# Lavender essential oil exposure and the proteome of human BeWo b30 placental cells

Lavender (Lavandula angustifolia) essential oil, rich in monoterpenes such as linalool and linalyl acetate, is used for anxiety and sleep problems. Human BeWo b30 choriocarcinoma cells, a model of placental trophoblast, were exposed for 48 h to 30 µg/ml of the oil and compared with cells given the DMSO vehicle only.

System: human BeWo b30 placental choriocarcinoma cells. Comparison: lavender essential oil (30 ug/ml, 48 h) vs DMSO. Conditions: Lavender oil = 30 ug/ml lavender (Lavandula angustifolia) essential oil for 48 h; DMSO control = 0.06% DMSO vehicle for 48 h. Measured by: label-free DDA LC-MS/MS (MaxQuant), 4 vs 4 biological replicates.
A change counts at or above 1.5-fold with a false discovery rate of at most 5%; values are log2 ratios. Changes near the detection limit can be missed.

Of 3933 proteins tested, 14 were higher and none lower in “Lavender oil” than in “DMSO control”.

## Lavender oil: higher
symbol,protein name,log2 fold change
URM1,Ubiquitin-related modifier 1,+2.3
RPL36,Large ribosomal subunit protein eL36,+1.8
TLE1,Transducin-like enhancer protein 1,+1.7
CCS,Copper chaperone for superoxide dismutase,+1.2
SET,Protein SET,+1.0

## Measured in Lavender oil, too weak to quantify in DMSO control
gene,protein name,replicates detected
FBLL1,RNA 2'-O-methyltransferase FBLL1,4/4
MGST3,"Glutathione S-transferase 3, mitochondrial",4/4
AAAS,Aladin,4/4
PJA2,E3 ubiquitin-protein ligase Praja-2,4/4
COL4A5,Collagen alpha-5(IV) chain,4/4
PNKP,Bifunctional polynucleotide phosphatase/kinase,4/4
SEMA7A,Semaphorin-7A,4/4
FHL3,Four and a half LIM domains protein 3,4/4
REX1BD,Required for excision 1-B domain-containing protein,4/4

The proteins higher after exposure do not share an obvious pathway: they include the ubiquitin-related modifier URM1, the ribosomal protein eL36, the transcriptional corepressor TLE1, the copper chaperone for superoxide dismutase and the histone chaperone SET. Several proteins detected only in treated cells are low-abundance, so their detection may sit near the sensitivity limit rather than reflect induction from zero.